## Proteome of unmodified human HaCaT keratinocytes [1-309 of 1855]

HaCaT is a spontaneously immortalized, non-tumorigenic human skin keratinocyte line. It keeps a keratinocyte phenotype in culture but carries two mutant TP53 alleles (H179Y and R282W). These cells were grown in DMEM/F12 with 10% fetal bovine serum and harvested by trypsinization. They served as the unmodified controls in a study of shRNA knockdown of mutant p53.

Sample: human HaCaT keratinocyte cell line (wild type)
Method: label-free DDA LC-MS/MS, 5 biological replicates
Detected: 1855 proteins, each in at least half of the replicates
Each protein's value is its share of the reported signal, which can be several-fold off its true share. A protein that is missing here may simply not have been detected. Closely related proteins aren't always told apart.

KRT14 [P02533] [3.6%]
ACTG1 [P63261] [2.5%]
HSPA8 [P11142] [2%]
HSP90AB1 [P08238] [1.8%]
H4C1 [P62805] [1.6%]
GAPDH [P04406] [1.5%]
KRT5 [P13647] [1.4%]
PKM [P14618] [1.3%]
EEF1A1P5/EEF1A1 [Q5VTE0] [1.2%]
KRT6A/KRT6C [P02538] [1.2%]
HSPA1B/HSPA1A [P0DMV9] [1.2%]
TUBB4B/TUBB4A [P68371] [1.2%]
KRT7 [P08729] [1.1%]
AHNAK [Q09666] [1.1%]
H2BC21/H2BC3/H2BC17/… [Q16778] [1.1%]
ANXA2/ANXA2P2 [P07355] [1%]
TUBA1B [P68363] [0.98%]
KRT13 [P13646] [0.9%]
FLNB [O75369] [0.89%]
FLNA [P21333] [0.82%]
KRT17 [Q04695] [0.78%]
PPIA [P62937] [0.77%]
HSP90AA1 [P07900] [0.76%]
KRT4 [P19013] [0.73%]
ENO1 [P06733] [0.73%]
MYH9 [P35579] [0.71%]
KRT19 [P08727] [0.7%]
LMNA [P02545] [0.69%]
KRT8 [P05787] [0.65%]
HSPA5 [P11021] [0.63%]
PLEC [Q15149] [0.61%]
LDHA [P00338] [0.59%]
EIF4A1 [P60842] [0.52%]
ANXA1 [P04083] [0.52%]
RPS27A/UBA52 [P62979] [0.51%]
GSTP1 [P09211] [0.51%]
EEF2 [P13639] [0.5%]
DHX9 [Q08211] [0.44%]
TXN [P10599] [0.43%]
RPL4 [P36578] [0.43%]
ATP5F1B [P06576] [0.43%]
ACTN4 [O43707] [0.41%]
SERPINB5 [P36952] [0.41%]
FASN [P49327] [0.41%]
H2AC14/H2AC12/H2AJ/… [Q99878] [0.39%]
PRDX1 [Q06830] [0.38%]
NME2 [P22392] [0.37%]
PGK1 [P00558] [0.37%]
PDLIM1 [O00151] [0.37%]
DSP [P15924] [0.35%]
CFL1 [P23528] [0.34%]
FSCN1 [Q16658] [0.34%]
HSPD1 [P10809] [0.34%]
RACK1 [P63244] [0.33%]
KRT18 [P05783] [0.31%]
EEF1G [P26641] [0.31%]
CLTC [Q00610] [0.31%]
EIF5A/EIF5AL1 [P63241] [0.3%]
HSP90B1 [P14625] [0.3%]
RPL10A [P62906] [0.3%]
YBX1/YBX2 [P67809] [0.3%]
ALDOA [P04075] [0.29%]
TPI1 [P60174] [0.29%]
YWHAE [P62258] [0.28%]
RPS3 [P23396] [0.28%]
HSPB1 [P04792] [0.28%]
CALR [P27797] [0.27%]
ATP5F1A [P25705] [0.25%]
CSE1L [P55060] [0.25%]
SET [Q01105] [0.25%]
TUFM [P49411] [0.25%]
MYOF [Q9NZM1] [0.24%]
TPM3 [A0A087WWU8] [0.24%]
PFN1 [P07737] [0.24%]
IQGAP1 [P46940] [0.24%]
CRIP1 [P50238] [0.23%]
HSPE1 [P61604] [0.23%]
RPL3 [P39023] [0.23%]
SLC3A2 [P08195] [0.22%]
RPLP2 [P05387] [0.21%]
PABPC1/PABPC3 [P11940] [0.21%]
CAV1 [Q03135] [0.21%]
MIF [P14174] [0.2%]
HSPA9 [P38646] [0.2%]
HNRNPK [P61978] [0.2%]
HNRNPM [P52272] [0.2%]
UBA1 [P22314] [0.2%]
SNRPD1 [P62314] [0.19%]
CANX [P27824] [0.19%]
CA2 [P00918] [0.19%]
H1-2 [P16403] [0.19%]
RPS3A [P61247] [0.19%]
MDH1 [P40925] [0.19%]
AHCY [P23526] [0.19%]
CCT4 [P50991] [0.18%]
TUBB [P07437] [0.18%]
GFPT1 [Q06210] [0.18%]
GPI [P06744] [0.18%]
TKT [P29401] [0.18%]
JUP [P14923] [0.18%]
PYGL [P06737] [0.17%]
HNRNPR [O43390] [0.17%]
PCBP1 [Q15365] [0.17%]
VCP [P55072] [0.17%]
SNRPD3 [P62318] [0.17%]
RPL27 [P61353] [0.17%]
SPTAN1 [Q13813] [0.17%]
CSTB [P04080] [0.16%]
HSPH1 [Q92598] [0.16%]
RPL12 [P30050] [0.16%]
CRIP2 [P52943] [0.16%]
RPL13 [P26373] [0.16%]
HNRNPA2B1 [P22626] [0.16%]
PCBP2 [Q15366] [0.15%]
DDX17 [Q92841] [0.15%]
EEF1D [P29692] [0.15%]
DYNC1H1 [Q14204] [0.15%]
DDX39B/DDX39A [Q13838] [0.15%]
VDAC2 [P45880] [0.15%]
RPL6 [Q02878] [0.15%]
MDH2 [P40926] [0.15%]
MSN [P26038] [0.15%]
RPS19 [P39019] [0.15%]
PLS3 [P13797] [0.15%]
PHGDH [O43175] [0.14%]
RPS2 [P15880] [0.14%]
GDI2 [P50395] [0.14%]
HNRNPL [P14866] [0.14%]
CCT3 [P49368] [0.14%]
H1-5 [P16401] [0.14%]
NACA [Q13765] [0.14%]
HDGF [P51858] [0.14%]
RPS20 [P60866] [0.14%]
PRKDC [P78527] [0.14%]
FUS [P35637] [0.14%]
PPIB [P23284] [0.13%]
CCT8 [P50990] [0.13%]
SERPINH1 [P50454] [0.13%]
PA2G4 [Q9UQ80] [0.13%]
TRIM29 [Q14134] [0.13%]
ANP32B [Q92688] [0.13%]
H2BC13/H2BC14/H2BC15/… [Q99880] [0.13%]
PRDX5 [P30044] [0.13%]
ARHGDIA [P52565] [0.13%]
SFPQ [P23246] [0.13%]
PDIA3 [P30101] [0.13%]
LDHB [P07195] [0.12%]
RPL30 [P62888] [0.12%]
UQCRC2 [P22695] [0.12%]
CALM1 [E7EMB3] [0.12%]
PSME1 [Q06323] [0.12%]
RPL36 [Q9Y3U8] [0.12%]
MATR3 [P43243] [0.12%]
AKR1C2 [P52895] [0.12%]
PRPF19 [Q9UMS4] [0.12%]
ACTN1 [P12814] [0.12%]
XRCC5 [P13010] [0.12%]
PSMA1 [P25786] [0.12%]
GOT2 [P00505] [0.12%]
HMGB1 [P09429] [0.12%]
CTNND1 [O60716] [0.12%]
TACSTD2 [P09758] [0.12%]
RPS12 [P25398] [0.12%]
SPTBN1 [Q01082] [0.12%]
ILF2 [Q12905] [0.11%]
G3BP1 [Q13283] [0.11%]
ATP1A1 [P05023] [0.11%]
RPS25 [P62851] [0.11%]
P4HB [P07237] [0.11%]
CAVIN1 [Q6NZI2] [0.11%]
GANAB [Q14697] [0.11%]
HNRNPU [Q00839] [0.11%]
RPS8 [P62241] [0.11%]
SERPINB2 [P05120] [0.11%]
RPL8 [P62917] [0.11%]
VDAC1 [P21796] [0.11%]
PPA1 [Q15181] [0.11%]
LGALS1 [P09382] [0.11%]
RPS10/RPS10P5 [P46783] [0.11%]
PYGB [P11216] [0.11%]
EPPK1 [P58107] [0.11%]
ALDH1A3 [P47895] [0.11%]
SFN [P31947] [0.11%]
RPSA [P08865] [0.11%]
SLC25A5 [P05141] [0.1%]
PSAT1 [Q9Y617] [0.1%]
FUBP1 [Q96AE4] [0.1%]
RPS16 [P62249] [0.1%]
ASS1 [P00966] [0.1%]
MCM7 [P33993] [0.1%]
HNRNPA0 [Q13151] [0.1%]
PHB2 [Q99623] [0.1%]
CCT2 [P78371] [0.1%]
RPL10 [F8W7C6] [0.1%]
PPL [O60437] [0.1%]
EIF3A [Q14152] [0.099%]
PSMA5 [P28066] [0.099%]
KPNB1 [Q14974] [0.099%]
ANXA11 [P50995] [0.099%]
RPS21 [P63220] [0.098%]
EIF4G1 [Q04637] [0.098%]
ANXA4 [P09525] [0.098%]
H3C15 [Q71DI3] [0.098%]
GLUD1/GLUD2 [P00367] [0.098%]
ERH [P84090] [0.098%]
RPL24 [P83731] [0.097%]
CCT5 [P48643] [0.096%]
PRDX6 [P30041] [0.096%]
EIF2S3 [P41091] [0.095%]
RPL7A [P62424] [0.095%]
KARS1 [Q15046] [0.094%]
LASP1 [Q14847] [0.093%]
MVP [Q14764] [0.092%]
EIF3B [P55884] [0.091%]
HNRNPC [P07910] [0.091%]
RPL28 [P46779] [0.091%]
SERPINB13 [Q9UIV8] [0.091%]
CTNNA1 [P35221] [0.09%]
LIMA1 [Q9UHB6] [0.09%]
ANXA8 [P13928] [0.09%]
TALDO1 [P37837] [0.09%]
PPP2R1A [P30153] [0.089%]
NASP [P49321] [0.089%]
PGD [P52209] [0.089%]
SSRP1 [Q08945] [0.088%]
MYH14 [Q7Z406] [0.088%]
MKI67 [P46013] [0.087%]
VCL [P18206] [0.087%]
SLC25A3 [Q00325] [0.086%]
DDT/DDTL [P30046] [0.085%]
MTHFD1 [P11586] [0.085%]
LGALS3 [P17931] [0.085%]
RPL23 [P62829] [0.084%]
ADK [P55263] [0.084%]
RPL18 [Q07020] [0.084%]
RPS9 [P46781] [0.084%]
HNRNPA1/HNRNPA1L2 [P09651] [0.084%]
FEN1 [P39748] [0.083%]
PARP1 [P09874] [0.083%]
IMMT [Q16891] [0.082%]
KHSRP [Q92945] [0.082%]
RPS13 [P62277] [0.081%]
CAND1 [Q86VP6] [0.081%]
PSMB1 [P20618] [0.081%]
NONO [Q15233] [0.081%]
RPS6 [P62753] [0.081%]
NUMA1 [Q14980] [0.081%]
XRCC6 [P12956] [0.08%]
RPS4X [P62701] [0.08%]
CCT7 [Q99832] [0.08%]
DSTN [P60981] [0.08%]
PSMD1 [Q99460] [0.08%]
MCM5 [P33992] [0.079%]
RPL5 [P46777] [0.079%]
CBR1 [P16152] [0.079%]
CLIC1 [O00299] [0.078%]
SERBP1 [Q8NC51] [0.078%]
RAB14 [P61106] [0.078%]
H2AZ2/H2AZ1 [Q71UI9] [0.078%]
RPL13A [P40429] [0.077%]
SND1 [Q7KZF4] [0.077%]
NCL [P19338] [0.076%]
IVL [P07476] [0.076%]
RNPEP [Q9H4A4] [0.076%]
HADHA [P40939] [0.075%]
ATP5PO [P48047] [0.074%]
EEF1B2 [P24534] [0.074%]
PDIA6 [Q15084] [0.074%]
IARS1 [P41252] [0.074%]
EPRS1 [P07814] [0.074%]
PSMD5 [Q16401] [0.074%]
NUDT21 [O43809] [0.074%]
DDX3X/DDX3Y [O00571] [0.074%]
TAGLN2 [P37802] [0.073%]
VPS35 [Q96QK1] [0.072%]
ATIC [P31939] [0.072%]
DDB1 [Q16531] [0.072%]
RPS18 [P62269] [0.072%]
RAN [P62826] [0.072%]
HNRNPH1 [P31943] [0.071%]
CAPZA1 [P52907] [0.071%]
ABCE1 [P61221] [0.071%]
CTSD [P07339] [0.07%]
FKBP4 [Q02790] [0.07%]
PKP3 [Q9Y446] [0.07%]
RPN1 [P04843] [0.07%]
G6PD [P11413] [0.069%]
YWHAZ [P63104] [0.069%]
RPL21 [P46778] [0.069%]
ACOT7 [O00154] [0.069%]
RPL7 [P18124] [0.069%]
PSMD11 [O00231] [0.068%]
HINT1 [P49773] [0.068%]
DDX1 [Q92499] [0.068%]
CYC1 [P08574] [0.068%]
PRDX2 [P32119] [0.067%]
AHNAK2 [Q8IVF2] [0.067%]
PGAM1/PGAM2 [P18669] [0.067%]
PPP1CB [P62140] [0.066%]
PSMD2 [Q13200] [0.065%]
CKMT1A [P12532] [0.065%]
EFTUD2 [Q15029] [0.064%]
LRPPRC [P42704] [0.064%]
KTN1 [Q86UP2] [0.064%]
TPM4 [P67936] [0.064%]
NPM1 [P06748] [0.064%]
RPS14 [P62263] [0.064%]
WDR1 [O75083] [0.063%]
C1QBP [Q07021] [0.063%]

Keratin 14 leads the list and is joined near the top by its basal-layer partner keratin 5 and by keratins 6A and 17, a combination typical of proliferating cultured keratinocytes. Alongside these, simple-epithelial keratins 7, 8 and 19 and the mucosal pair keratins 4 and 13 are also detected. Much of the rest of the top is made up of abundant cytoskeletal, chaperone and glycolytic proteins.